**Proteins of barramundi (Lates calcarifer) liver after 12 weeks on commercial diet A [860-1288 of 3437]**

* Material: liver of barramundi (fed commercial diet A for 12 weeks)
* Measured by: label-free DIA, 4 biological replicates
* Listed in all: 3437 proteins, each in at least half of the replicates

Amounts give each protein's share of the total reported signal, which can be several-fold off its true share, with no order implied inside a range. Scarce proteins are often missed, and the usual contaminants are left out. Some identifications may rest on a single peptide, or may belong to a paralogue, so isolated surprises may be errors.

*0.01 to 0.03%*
Vitelline membrane outer layer 1 homolog b (A0A4W6BT37); Programmed cell death 4a (A0A4W6C155); Starch-binding domain-containing protein 1 (Genethonin-1) (Glycophagy cargo receptor stbd1) (A0A4W6C2A7); Pyrroline-5-carboxylate reductase (EC 1.5.1.2) (A0A4W6CCP0); Serine/threonine-protein phosphatase (EC 3.1.3.16) (A0A4W6CRI5); von Willebrand factor A domain-containing protein 5A-like (A0A4W6CS10); Pyruvate dehydrogenase E1 component subunit alpha (EC 1.2.4.1) (A0A4W6CU90); Calpastatin (Calpain inhibitor) (A0A4W6CUY1); Glutathione peroxidase (A0A4W6CW26); 15-hydroxyprostaglandin dehydrogenase (A0A4W6CY39); E1 ubiquitin-activating enzyme (EC 6.2.1.45) (Ubiquitin-activating enzyme E1) (A0A4W6CYK6); Peptidase A1 domain-containing protein (A0A4W6D671).
trypsin (EC 3.4.21.4) (A0A4W6DI19); Dynamin-2 (EC 3.6.5.5) (Interferon-induced GTP-binding protein Mx) (Interferon-inducible Mx protein) (A0A4W6DIN1); Cytochrome P450, family 2, subfamily AE, polypeptide 1 (A0A4W6DJ00); Arsenite methyltransferase (EC 2.1.1.137) (A0A4W6DMT4); C-type lectin domain-containing protein (A0A4W6DNI6); VWFA domain-containing protein (A0A4W6DQB5); S100/CaBP-9k-type calcium binding subdomain domain-containing protein (A0A4W6DUI4); Tubulin alpha chain (A0A4W6DWE2); Plectin a (A0A4W6DXQ6); Soluble scavenger receptor cysteine-rich domain-containing protein SSC5D (A0A4W6E3Q6); UDP-glucuronosyltransferase (EC 2.4.1.17) (A0A4W6EG78); Gamma-synuclein (A0A4W6EP54).
Zgc:85777 (A0A4W6EST4); Bulb-type lectin domain-containing protein (A0A4W6EUC2); C-type lectin domain-containing protein (A0A4W6EXA6); Gamma-glutamyltransferase YwrD (A0A4W6F4B6); Thymosin beta (A0A4W6F4X4); Cytochrome P450 2K1-like (A0A4W6F611); Glutathione peroxidase (A0A4W6F754); Uncharacterized protein (A0A4W6FAC0); Extended synaptotagmin-like protein 1b (A0A4W6FC62); Galectin (A0A4W6FJR2); Myosin Ic, paralog a (A0A4W6FM11); High mobility group box 1a (A0A4W6FM57).
Ig-like domain-containing protein (A0A4W6FR87); Formiminotransferase cyclodeaminase N-terminal like 1 (A0A4W6FT04); Eukaryotic translation initiation factor 5A (eIF-5A) (A0A4W6FV31); Cordon-bleu WH2 repeat protein-like 1b (A0A4W6FZZ2); Serpin B6 (A0A4W6G175); Regulator of microtubule dynamics protein 1 (Protein FAM82B) (A0A4W6G2Z5); Cadherin-1 (A0A4W6G5A5); Acyl-CoA dehydrogenase family, member 11 (A0A4W6G9G7); Zgc:162780 (A0A4W6GA74); APOBEC1 complementation factor (APOBEC1-stimulating protein) (A1CF); ATP-binding cassette sub-family D member 3 (70 kDa peroxisomal membrane protein) (ABCD3); Acetyl-CoA acyltransferase 2 (ACAA2).
Complex I assembly factor ACAD9, mitochondrial (Acyl-CoA dehydrogenase family member 9) (ACAD9); Very long-chain specific acyl-CoA dehydrogenase, mitochondrial (EC 1.3.8.9) (ACADVL); Acyl-CoA-binding domain-containing protein 7 isoform X2 (acbd7); Aconitate hydratase, mitochondrial (EC 4.2.1.3) (Citrate hydro-lyase) (ACO2); Low molecular weight phosphotyrosine protein phosphatase (LMW-PTP) (LMW-PTPase) (EC 3.1.3.2) (EC 3.1.3.48) (Low molecular weight cytosolic acid phosphatase) (ACP1); Acyl-CoA synthetase short-chain family member 3, mitochondrial (EC 6.2.1.1) (EC 6.2.1.17) (Acetate--CoA ligase 3) (Propionate--CoA ligase) (ACSS3); Actin related protein 1B (ACTR1A); Adducin 3 (gamma) a (ADD3); Protein argonaute-2 (Argonaute2) (EC 3.1.26.n2) (Eukaryotic translation initiation factor 2C 2) (eIF-2C 2) (eIF2C 2) (Protein slicer) (AGO2); 1-acylglycerol-3-phosphate O-acyltransferase 3 (AGPAT3); Alanine--glyoxylate aminotransferase 2, mitochondrial (AGXT2); Adenosylhomocysteinase like 2b (AHCYL2).
10-formyltetrahydrofolate dehydrogenase (EC 1.5.1.6) (ALDH1L2); Alpha-amylase (EC 3.2.1.1) (AMY2A); Ankyrin 1 (ANK1); Annexin (ANXA2); AP complex subunit sigma (AP2S1); NAD(P)H-hydrate epimerase (EC 5.1.99.6) (Apolipoprotein A-I-binding protein) (AI-BP) (NAD(P)HX epimerase) (APOA1BP); Apolipoprotein A-IV b, tandem duplicate 2 (apoa4b.2); ADP-ribosylation factor (arf2b); ADP-ribosylation factor GTPase-activating protein 3 (ARFGAP3); Actin-related protein 2/3 complex subunit (ARPC1B); ArfGAP with SH3 domain, ankyrin repeat and PH domain 1b (ASAP1); Isoaspartyl peptidase/L-asparaginase (ASRGL1).
Atlastin GTPase 2 (ATL2); Sodium/potassium-transporting ATPase subunit beta (ATP1B1); Calcium-transporting ATPase (EC 7.2.2.10) (ATP2A2); ATP synthase membrane subunit f (ATP synthase subunit f, mitochondrial) (atp5mf); ATP synthase subunit d, mitochondrial (ATP5PD); H(+)-transporting two-sector ATPase (EC 7.1.2.2) (ATP6V1A); Vacuolar proton pump subunit B (V-ATPase subunit B) (Vacuolar proton pump subunit B) (atp6v1ba); Endoplasmic reticulum transmembrane protein (BCAP31); 2-oxoisovalerate dehydrogenase subunit beta, mitochondrial (EC 1.2.4.4) (Branched-chain alpha-keto acid dehydrogenase E1 component beta chain) (BCKDHB); Biphenyl hydrolase like (Valacyclovir hydrolase) (BPHL); C2 domain-containing protein 5 (C2CD5); Complement C4B (Chido/Rodgers blood group) (c4b).
Complement component C8 beta chain (Complement component 8 subunit beta) (C8B); Complement component 8, gamma polypeptide (Complement component C8 gamma chain) (c8g); Calumenin-B (calub); Macrophage-capping protein (Actin regulatory protein CAP-G) (CAPG); Calpain-1 catalytic subunit (EC 3.4.22.52) (Calcium-activated neutral proteinase 1) (Calpain mu-type) (Calpain-1 large subunit) (Micromolar-calpain) (CAPN1); calpain-2 (EC 3.4.22.53) (CAPN2); Calpain small subunit 1 (CAPNS1); Calpain, small subunit 1 a (capns1a); F-actin-capping protein subunit beta (CAPZB); Histone-arginine methyltransferase CARM1 (EC 2.1.1.319) (Coactivator-associated arginine methyltransferase 1) (Protein arginine N-methyltransferase 4) (CARM1); Caveolin (CAV1); Cystathionine beta-synthase (EC 4.2.1.22) (Beta-thionase) (Serine sulfhydrase) (CBS).
T-complex protein 1 subunit gamma (CCT3); T-complex protein 1 subunit epsilon (CCT-epsilon) (CCT5); Lysosome-associated membrane glycoprotein 3 (cd68); Choline dehydrogenase (EC 1.1.99.1) (CHDH); Cytoskeleton-associated protein 4 (ckap4); creatine kinase (EC 2.7.3.2) (CKB); Clathrin interactor 1a (CLINT1); Clathrin light chain (CLTA); Calponin (CNN3); VWFA domain-containing protein (COL6A6); Coatomer subunit zeta (COPZ2); Probable serine carboxypeptidase CPVL (CPVL).
Crystallin, zeta (quinone reductase) (Quinone oxidoreductase) (CRYZ); CTP synthase (EC 6.3.4.2) (UTP--ammonia ligase) (CTPS1); Carboxypeptidase (EC 3.4.16.-) (CTSA); Cathepsin D (EC 3.4.23.5) (CTSD); CutA divalent cation tolerance homolog (CUTA); Elongation factor-1 alpha (D2K8K5); Decorin (DCN); Dynactin 2 (p50) (Dynactin subunit 2) (DCTN2); L-xylulose reductase (DCXR); ATP-dependent RNA helicase (EC 3.6.4.13) (DDX1); RNA helicase (EC 3.6.4.13) (DDX19A); RNA helicase (EC 3.6.4.13) (ddx3xa).
Dehydrogenase/reductase (SDR family) member 4 (dhrs4); 2-oxoadipate dehydrogenase complex component E1 (DHTKD1); Acetyltransferase component of pyruvate dehydrogenase complex (EC 2.3.1.12) (DLAT); Desmoplakin a (DSP); Enoyl-CoA delta isomerase 2 (ECI2); EF-hand domain family, member D2 (EF-hand domain-containing protein D2) (EFHD2); EH-domain containing 1a (EHD1); Eukaryotic translation initiation factor 2A (eIF-2A) (EIF2A); Eukaryotic translation initiation factor 3 subunit D (eIF3d) (Eukaryotic translation initiation factor 3 subunit 7) (EIF3D); Eukaryotic translation initiation factor 3 subunit H (eIF3h) (Eukaryotic translation initiation factor 3 subunit 3) (eIF-3 gamma) (eIF3 p40 subunit) (EIF3H); Eukaryotic translation initiation factor 3 subunit I (eIF3i) (Eukaryotic translation initiation factor 3 subunit 2) (eIF-3-beta) (eIF3 p36) (EIF3I); Eukaryotic translation initiation factor 4B (EIF4B).
Eukaryotic translation initiation factor 4 gamma 1 (EIF4G1); Eukaryotic translation initiation factor 5 (EIF5); Eukaryotic translation initiation factor 6 (eIF-6) (EIF6); Uridylate-specific endoribonuclease (EC 4.6.1.-) (ENDOU); Eukaryotic peptide chain release factor subunit 1 (ETF1); Electron transfer flavoprotein-ubiquinone oxidoreductase (ETF-QO) (EC 1.5.5.1) (ETFDH); Fatty acid amide hydrolase 2b (Fatty-acid amide hydrolase 2-B) (FAAH2); Elongation factor 1-beta (EC 6.1.1.20) (Phenylalanine--tRNA ligase beta subunit) (Phenylalanyl-tRNA synthetase beta subunit) (FARSB); rRNA 2'-O-methyltransferase fibrillarin (Histone-glutamine methyltransferase) (FBLL1); FGGY carbohydrate kinase domain-containing protein (FGGY); peptidylprolyl isomerase (EC 5.2.1.8) (FKBP3); Fibronectin (FN1).
Formin binding protein 4 (Formin-binding protein 4 isoform X1) (FNBP4); Far upstream element (FUSE) binding protein 1 (Far upstream element-binding protein 1 isoform X5) (FUBP1); Tissue alpha-L-fucosidase (EC 3.2.1.51) (Alpha-L-fucosidase I) (Alpha-L-fucoside fucohydrolase 1) (FUCA1); GA-binding protein alpha chain (GABPA); Galactocerebrosidase (EC 3.2.1.46) (Galactosylceramidase) (GALC); UDP-glucose 4-epimerase (EC 5.1.3.2) (GALE); Galactokinase (EC 2.7.1.6) (Galactose kinase) (galk1); 2-amino-3-ketobutyrate coenzyme A ligase, mitochondrial (EC 2.3.1.29) (Aminoacetone synthase) (Glycine acetyltransferase) (GCAT); ATPase GET3 (Guided entry of tail-anchored proteins factor 3, ATPase) (GET3); folate gamma-glutamyl hydrolase (EC 3.4.19.9) (GGH); Alpha-galactosidase (EC 3.2.1.-) (GLA); Glia maturation factor (GMFB).
GDP-mannose pyrophosphorylase Aa (GMPPA); Bifunctional UDP-N-acetylglucosamine 2-epimerase/N-acetylmannosamine kinase (EC 2.7.1.60) (EC 3.2.1.183) (UDP-GlcNAc-2-epimerase/ManAc kinase) (GNE); Glypican-4 (GPC4); Gephyrin (EC 2.10.1.1) (EC 2.7.7.75) (GPHN); Eukaryotic peptide chain release factor GTP-binding subunit ERF3A (G1 to S phase transition 1) (GSPT1); glutathione transferase (EC 2.5.1.18) (GST class-mu) (GSTM3); Beta-glucuronidase (EC 3.2.1.31) (GUSB); Hydroxyacid oxidase 2 (long chain) (HAO2); HBS1-like protein (HBS1L); Haloacid dehalogenase-like hydrolase domain-containing 5 (HDHD5); 3-hydroxyisobutyrate dehydrogenase (HIBADH) (EC 1.1.1.31) (hibadha); Histocompatibility (minor) 13 (Minor histocompatibility antigen H13 isoform X1) (HM13).
High mobility group protein B2 (High mobility group protein 2) (HMGB2); Heterogeneous nuclear ribonucleoprotein A1a (hnrnpa1b); Heterogeneous nuclear ribonucleoprotein A/B (HNRNPAB); Heat shock 70 kDa protein 4b isoform X1 (Heat shock protein 4b) (HSPA4); Hyaluronidase (EC 3.2.1.35) (HYAL1); Integrin subunit alpha 1 (ITGA1); Integrin beta (ITGB1); iodotyrosine deiodinase (EC 1.21.1.1) (IYD); trans-L-3-hydroxyproline dehydratase (EC 4.2.1.77) (L3HYPDH); Lysosomal associated membrane protein 1 (Lysosome-associated membrane glycoprotein 1a) (LAMP1); La ribonucleoprotein 1B (larp1b); Peptidase M20 domain containing 1, tandem duplicate 2 (lemd1).
LLGL scribble cell polarity complex component 2 (Lethal(2) giant larvae protein homolog 2) (LLGL2); Lamin B2 (LMNB2); Uncharacterized protein LOC108873230 (LOC108873230); Uncharacterized protein LOC108873615 (LOC108873615); 5-hydroxyisourate hydrolase (HIU hydrolase) (HIUHase) (EC 3.5.2.17) (LOC108877815); long-chain-fatty-acid--CoA ligase (EC 6.2.1.3) (LOC108878245); Lectin, mannose-binding 2-like b (VIP36-like protein) (LOC108878390); small monomeric GTPase (EC 3.6.5.2) (LOC108879053); ADP-ribosylation factor-like 8A (ADP-ribosylation factor-like protein 8A) (LOC108879747); Guanine nucleotide-binding protein subunit alpha (LOC108881412); GTPase IMAP family member 4 (LOC108882394); alanine transaminase (EC 2.6.1.2) (LOC108883399).
Transferrin receptor protein 1 (LOC108883853); Actin-related protein 2/3 complex subunit 5 (LOC108885334); Aspartyl/asparaginyl beta-hydroxylase isoform X4 (LOC108885345); Complement component c3a, duplicate 5 (LOC108885436); Protein FAM189B (Transmembrane protein 176) (LOC108889091); C1q domain-containing protein (LOC108890247); Cytochrome c1, heme protein, mitochondrial (LOC108890799); pancreatic elastase II (EC 3.4.21.71) (LOC108891701); Proteasome subunit alpha type (LOC108891824); Metalloendopeptidase (EC 3.4.24.-) (LOC108893869); RAB1A, member RAS oncogene family b (Ras-related protein ORAB-1) (LOC108895335); Tubulin beta chain (LOC108896145).
Uncharacterized protein LOC108889198 (LOC108897030); Cholesterol 24-hydroxylase (EC 1.14.14.25) (Cholesterol 24-monooxygenase) (Cholesterol 24S-hydroxylase) (Cytochrome P450 46A1) (LOC108898059); Cystatin-B (Stefin-B) (LOC108898287); Translocon-associated protein subunit alpha (TRAP-alpha) (Signal sequence receptor subunit alpha) (LOC108898939); Histone H1 (LOC108899795); Solute carrier organic anion transporter family member (LOC108899832); Adrenodoxin (LOC108900619); NLR family CARD domain-containing protein 3 isoform X1 (LOC127142135); MacroH2A.2 histone (MACROH2A2); Dolichyl-diphosphooligosaccharide--protein glycosyltransferase subunit MAGT1 (Magnesium transporter protein 1) (MAGT1); Mesencephalic astrocyte-derived neurotrophic factor (MANF); Microtubule-associated protein RP/EB family member 1 (MAPRE1).
Methionine--tRNA ligase, cytoplasmic (EC 6.1.1.10) (Methionyl-tRNA synthetase) (MARS1); Malignant T-cell-amplified sequence (MCTS2); MICOS complex subunit MIC13 (micos13); Metastasis associated 1 family, member 2 (MTA2); Myosin, heavy chain 11a, smooth muscle (MYH11); Myosin XVIIIAa (MYO18A); Myosin Ic, paralog b (MYO1C); Nucleosome assembly protein 1-like 4a (nap1l4a); F-box only protein 50 (P1, F-box associated domain containing) (nccrp1); Cytochrome c oxidase subunit NDUFA4 (NDUFA4); NADH dehydrogenase [ubiquinone] iron-sulfur protein 2, mitochondrial (Complex I-49kD) (NADH-ubiquinone oxidoreductase 49 kDa subunit) (NDUFS2); NADH dehydrogenase [ubiquinone] iron-sulfur protein 3, mitochondrial (Complex I-30kD) (NADH-ubiquinone oxidoreductase 30 kDa subunit) (NDUFS3).
NADH dehydrogenase [ubiquinone] iron-sulfur protein 4, mitochondrial (NDUFS4); NADH dehydrogenase [ubiquinone] iron-sulfur protein 7, mitochondrial (Complex I-20kD) (NADH-ubiquinone oxidoreductase 20 kDa subunit) (NDUFS7); NADH dehydrogenase [ubiquinone] flavoprotein 2, mitochondrial (EC 7.1.1.2) (NADH-ubiquinone oxidoreductase 24 kDa subunit) (NDUFV2); NAD(P) transhydrogenase, mitochondrial (EC 7.1.1.1) (Nicotinamide nucleotide transhydrogenase) (NNT); Nodal modulator (NOMO1); Vesicle-fusing ATPase (EC 3.6.4.6) (NSF); NSFL1 cofactor p47 (p97 cofactor p47) (NSFL1C); 5'-nucleotidase, cytosolic IIb (Cytosolic purine 5'-nucleotidase isoform X1) (nt5c2b); ADP-ribose pyrophosphatase, mitochondrial (NUDT9); Protein kinase C and casein kinase substrate in neurons 2 (PACSIN2); Propionyl-CoA carboxylase alpha chain, mitochondrial (EC 6.4.1.3) (Propanoyl-CoA:carbon dioxide ligase subunit alpha) (PCCA); choline-phosphate cytidylyltransferase (EC 2.7.7.15) (PCYT1A).
Programmed cell death protein 5 (PDCD5); Programmed cell death 6-interacting protein (pdcd6ip); Pyruvate dehydrogenase E1 component subunit beta (EC 1.2.4.1) (PDHB); 6-phosphogluconolactonase (6PGL) (EC 3.1.1.31) (PGLS); Phosphoglucomutase-2 (PGM2); Phytanoyl-CoA dioxygenase, peroxisomal (EC 1.14.11.18) (Phytanic acid oxidase) (Phytanoyl-CoA alpha-hydroxylase) (PHYH); Pyruvate kinase (EC 2.7.1.40) (PKM); Plasminogen (EC 3.4.21.7) (PLG); DNA-directed RNA polymerase subunit beta (EC 2.7.7.6) (POLR2B); Protein phosphatase 6, regulatory subunit 2a (Serine/threonine-protein phosphatase 6 regulatory subunit 2a) (PPP6R2); cAMP-dependent protein kinase type II-alpha regulatory subunit (PRKAR2A); Glucosidase 2 subunit beta (PRKCSH).
Pre-mRNA-processing factor 19 (EC 2.3.2.27) (PRPF19); Phosphoribosyl pyrophosphate synthase-associated protein 1 isoform X2 (Phosphoribosyl pyrophosphate synthetase associated protein 1) (PRPSAP1); Proline rich 18 (Proline-rich protein 18) (PRR18); Proline-rich coiled-coil 1 (PRRC1); Exopolyphosphatase PRUNE1 (Prune exopolyphosphatase 1) (PRUNE1); Prostamide/prostaglandin F synthase (EC 1.11.1.20) (Peroxiredoxin-like 2B) (prxl2b); Phosphoserine aminotransferase (EC 2.6.1.52) (PSAT1); Proteasome subunit alpha type (psma6b); Proteasome subunit beta (PSMB5); Proteasome subunit beta (PSMB6); Proteasome subunit beta (PSMB7); 26S proteasome regulatory subunit 4 (26S proteasome AAA-ATPase subunit RPT2) (Proteasome 26S subunit ATPase 1) (PSMC1).
Proteasome 26S subunit, non-ATPase 11b (PSMD11); 26S proteasome non-ATPase regulatory subunit 13 (PSMD13); 26S proteasome non-ATPase regulatory subunit 2 (PSMD2); Proteasome assembly chaperone 2 (PSMG2); Purine rich element binding protein B (PURB); Peroxisomal membrane protein 2 (PXMP2); Glutamine--tRNA ligase (EC 6.1.1.18) (Glutaminyl-tRNA synthetase) (QARS1); Queuosine 5'-phosphate N-glycosylase/hydrolase (EC 3.2.2.-) (Queuosine-nucleotide N-glycosylase/hydrolase) (QNG1); small monomeric GTPase (EC 3.6.5.2) (rab11al); RAB2A, member RAS oncogene family (Ras-related protein Rab-2A) (RAB2A); RAB7A, member RAS oncogene family (Ras-related protein rab7) (RAB7A); Double-strand-break repair protein rad21 homolog A (RAD21 cohesin complex component a) (RAD21).
Ran-specific GTPase-activating protein (Ran-binding protein 1) (ranbp1); Arginine--tRNA ligase, cytoplasmic (EC 6.1.1.19) (Arginyl-tRNA synthetase) (RARS1); Ribokinase (RK) (EC 2.7.1.15) (RBKS); Cellular retinoic acid-binding protein 1 (Cellular retinoic acid-binding protein I) (RBP7); Retinol dehydrogenase 12 (RDH11); ribose-5-phosphate isomerase (EC 5.3.1.6) (Phosphoriboisomerase) (RPIA); RAS related 2 (Ras-related protein R-Ras2 isoform X1) (RRAS2); Ras suppressor protein 1 (RSU1); Reticulon (rtn3); Reticulon (rtn4a); Protein S100 (S100 calcium-binding protein) (s100a10a); S100 calcium binding protein V2 (s100v2).
SAP domain-containing ribonucleoprotein (Nuclear protein Hcc-1) (sarnp); Saccharopine dehydrogenase-like oxidoreductase (SCCPDH); SERPINE1 mRNA binding protein 1a (SERBP1); Splicing factor 3B subunit 1 (Pre-mRNA-splicing factor SF3b 155 kDa subunit) (Spliceosome-associated protein 155) (SF3B1); Sidoreflexin (SFXN1); Sedoheptulokinase (SHPK); Glutamine amidotransferase-like class 1 domain-containing protein 3, mitochondrial (Si:ch211-153b23.5) (si:ch211-153b23.5); Si:ch211-161h7.8 (Thiosulfate:glutathione sulfurtransferase) (si:ch211-161h7.8); Uncharacterized protein si:dkey-250d21.1 (si:dkey-250d21.1); Fc receptor-like protein 5 (si:dkey-93h22.7); Monocarboxylate transporter 10 (Solute carrier family 16 member 10) (SLC16A2); ADP/ATP translocase (ADP,ATP carrier protein) (slc25a5).
Solute carrier family 38 member 3b (SLC38A3); Sorting nexin-3 (SNX3); Signal recognition particle 54 kDa protein (SRP54); Signal recognition particle subunit SRP68 (SRP68) (SRP68); Small RNA binding exonuclease protection factor La (SSB); Stress-induced-phosphoprotein 1 (STIP1); Serine/threonine-protein kinase 3 (EC 2.7.11.1) (STK3); Stomatin (stom); Surfeit locus protein 4 (SURF4); protein-glutamine gamma-glutamyltransferase (EC 2.3.2.13) (tgm2l); Thimet oligopeptidase (EC 3.4.24.15) (THOP1); Zona occludens protein 1 (Zonula occludens protein 1) (TJP1).
Transmembrane protein 214 (TMEM214); Toll-interacting protein (TOLLIP); Tripeptidyl-peptidase 2 (EC 3.4.14.10) (Tripeptidyl aminopeptidase) (Tripeptidyl-peptidase II) (TPP2); Tetraspanin (TSPAN6); Tubulin beta chain (tubb6); Speckle targeted PIP5K1A-regulated poly(A) polymerase (EC 2.7.7.52) (RNA-binding motif protein 21) (U6 snRNA-specific terminal uridylyltransferase 1) (tut1); Thioredoxin, mitochondrial (Thioredoxin-2) (TXN2); Ubiquitin-conjugating enzyme E2Nb (ube2nb); Ubiquitin carboxyl-terminal hydrolase (EC 3.4.19.12) (UCHL5); Ubiquitin-fold modifier-conjugating enzyme 1 (UFC1); Ubiquitin recognition factor in ER-associated degradation protein 1 (UFD1); E3 UFM1-protein ligase 1 (E3 UFM1-protein transferase 1) (UFL1).
Ubiquitin-fold modifier 1 (UFM1); Uridine 5'-monophosphate synthase (EC 2.4.2.10) (EC 4.1.1.23) (UMPS); Ubiquitin carboxyl-terminal hydrolase (EC 3.4.19.12) (USP5); Vesicle associated membrane protein 3 (VAMP3); Vesicle-associated membrane protein-associated protein A (VAPA); Vesicle amine transport 1 (VAT1); vitamin-K-epoxide reductase (warfarin-sensitive) (EC 1.17.4.4) (VKORC1); Y box binding protein 1 (Y-box-binding protein 1 isoform X1) (YBX1); Zgc:123103 (zgc:110239); C-factor (zgc:158868).

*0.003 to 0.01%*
trypsin (EC 3.4.21.4) (A0A4W6BPU5); Mannose-P-dolichol utilization defect 1a (A0A4W6BUE0); Non-selective voltage-gated ion channel VDAC3 (A0A4W6BXM1); Hydroxysteroid (11-beta) dehydrogenase 1-like a (A0A4W6C7D0); long-chain-fatty-acid--CoA ligase (EC 6.2.1.3) (Long-chain-fatty-acid--CoA ligase) (A0A4W6C8D8); Calcium-transporting ATPase (EC 7.2.2.10) (A0A4W6CBC1); Cytochrome P450, family 2, subfamily Y, polypeptide 3 (A0A4W6CS23); Ig-like domain-containing protein (A0A4W6CSV1); Protein 4.1 (Band 4.1) (Erythrocyte membrane protein band 4.1) (A0A4W6D0I5); Dehydrogenase/reductase (SDR family) member 13a, tandem duplicate 1 (A0A4W6DFB7); Myosin motor domain-containing protein (A0A4W6DS12); malate synthase (EC 2.3.3.9) (A0A4W6DYA3); Sulfotransferase (EC 2.8.2.-) (A0A4W6ER18); alcohol dehydrogenase (NADP(+)) (EC 1.1.1.2) (S-nitroso-CoA reductase) (A0A4W6EVY9); F-actin-capping protein subunit alpha (A0A4W6F274); Serine hydrolase like (A0A4W6FXZ1); Caldesmon 1b (A0A4W6G4U0); Bile salt export pump (ABCB11).
ATP-binding cassette, sub-family E (OABP), member 1 (ABCE1); Alpha-adducin (Erythrocyte adducin subunit alpha) (ADD1); ADP-ribosylarginine hydrolase (ADPRH); 1-acyl-sn-glycerol-3-phosphate acyltransferase (EC 2.3.1.51) (AGPAT2); AMP deaminase (EC 3.5.4.6) (AMPD2); Annexin (ANXA11); Xanthine dehydrogenase/oxidase (EC 1.17.1.4) (EC 1.17.3.2) (AOX1); Arsenite methyltransferase (EC 2.1.1.137) (AS3MT); ATPase family AAA domain containing 3 (ATAD3A); Autophagy related 2A (ATG2A); Bactericidal permeability-increasing protein (BPI) (bpifcl); Calcium binding protein 39-like (CAB39L); calcium/calmodulin-dependent protein kinase (EC 2.7.11.17) (camk2d1); trypsin (EC 3.4.21.4) (cfi); Cold inducible RNA binding protein a (cirbpa); CCHC-type zinc finger, nucleic acid binding protein a (cnbpa); Calponin (cnn2); CoA synthase (COASY).
Coronin (CORO1C); Carnitine O-palmitoyltransferase 2, mitochondrial (EC 2.3.1.21) (Carnitine palmitoyltransferase II) (CPT2); Catenin alpha-1 (ctnna1); Dynactin subunit 4 (DCTN4); Density-regulated protein (DENR); Dynein axonemal heavy chain 2 (Axonemal beta dynein heavy chain 2) (Ciliary dynein heavy chain 2) (DNAH2); DnaJ homolog subfamily B member 11 (ER-associated DNAJ) (ER-associated Hsp40 co-chaperone) (Endoplasmic reticulum DNA J domain-containing protein 3) (DNAJB11); Enoyl-CoA hydratase domain-containing protein 3, mitochondrial (ECHDC3); EH domain-containing protein 3 (EH-domain containing 3) (EHD3); Eukaryotic translation initiation factor 4C (EIF1AX); Eukaryotic translation initiation factor 3 subunit G (EIF3G); Eukaryotic translation initiation factor 4H (EIF4H); Aldose 1-epimerase (EC 5.1.3.3) (GALM); Glutamate--cysteine ligase (EC 6.3.2.2) (Gamma-ECS) (Gamma-glutamylcysteine synthetase) (GCLC); GCN1 activator of EIF2AK4 (GCN1); Glycine cleavage system H protein (gcshb); Hydroxymethylglutaryl-CoA synthase (HMG-CoA synthase) (EC 2.3.3.10) (3-hydroxy-3-methylglutaryl coenzyme A synthase) (HMGCS1); Heterogeneous nuclear ribonucleoprotein M (HNRNPM).
Insulin-degrading enzyme (EC 3.4.24.56) (Insulin protease) (Insulysin) (IDE); E3 ubiquitin-protein ligase TRIM39 (LOC108874157); Lysozyme g (EC 3.2.1.17) (LOC108875858); Complement C1q-like protein 4 (LOC108891005); Peroxisomal succinyl-coenzyme A thioesterase isoform X1 (LOC108898918); Histone H1 (LOC108901752); Alpha-mannosidase (EC 3.2.1.-) (MAN2B1); Peptide-methionine (R)-S-oxide reductase (EC 1.8.4.12) (msrb2); BOS complex subunit NCLN (NCLN); NADH dehydrogenase [ubiquinone] 1 beta subcomplex subunit 5, mitochondrial (Complex I-SGDH) (NADH-ubiquinone oxidoreductase SGDH subunit) (NDUFB5); N-acetylneuraminate lyase (EC 4.1.3.3) (NPL); Sterol-4-alpha-carboxylate 3-dehydrogenase, decarboxylating (EC 1.1.1.170) (NSDHL); Nuclear transport factor 2 (NTF-2) (NUTF2); Polyadenylate-binding protein (PABP) (PABPC4); Phosphoacetylglucosamine mutase (PAGM) (EC 5.4.2.3) (Acetylglucosamine phosphomutase) (N-acetylglucosamine-phosphate mutase) (PGM3); Membrane-associated progesterone receptor component 2 (Progesterone receptor membrane component 2) (PGRMC2); Mitochondrial-processing peptidase subunit alpha (Alpha-MPP) (Inactive zinc metalloprotease alpha) (PMPCA); Protein phosphatase 1A (EC 3.1.3.16) (Protein phosphatase 2C isoform alpha) (PPM1A).
26S proteasome non-ATPase regulatory subunit 12 (26S proteasome regulatory subunit RPN5) (PSMD12); Renalase (RNLS); Large ribosomal subunit protein eL22 (60S ribosomal protein L22) (RPL22L1); Regulatory-associated protein of mTOR (p150 target of rapamycin (TOR)-scaffold protein) (RPTOR); RNA transcription, translation and transport factor protein (rtraf); Signal peptidase complex catalytic subunit SEC11 (EC 3.4.21.89) (SEC11A); Protein SEC13 homolog (GATOR2 complex protein SEC13) (SEC13-like protein 1) (SEC13); Protein transport protein Sec24D (SEC24 homolog D, COPII coat complex component) (SEC24D); Serpin peptidase inhibitor, clade D (heparin cofactor), member 1 (SERPIND1); SH3 domain-binding glutamic acid-rich-like protein (SH3BGRL); Si:ch211-1a19.3 (si:ch211-1a19.3); Glycine N-acyltransferase-like protein (EC 2.3.1.-) (si:dkey-76k16.5); Superkiller complex protein 8 (WD repeat-containing protein 61) (SKIC8); Sorting nexin-2 (SNX2); Spectrin beta chain (SPTBN1); Signal recognition particle subunit SRP72 (SRP72); Splicing factor, arginine/serine-rich 1 (SRSF1); Serine/arginine-rich splicing factor 3 (Splicing factor, arginine/serine-rich 3) (SRSF3).
Vesicle transport protein USE1 (USE1-like protein) (USE1); Non-selective voltage-gated ion channel VDAC1 (Voltage-dependent anion-selective channel protein 1) (VDAC1); V-set and immunoglobulin domain containing 10 (VSIG10); Xylulose kinase (EC 2.7.1.17) (XYLB); Retinol dehydrogenase 12 (Zgc:64106) (zgc:64106).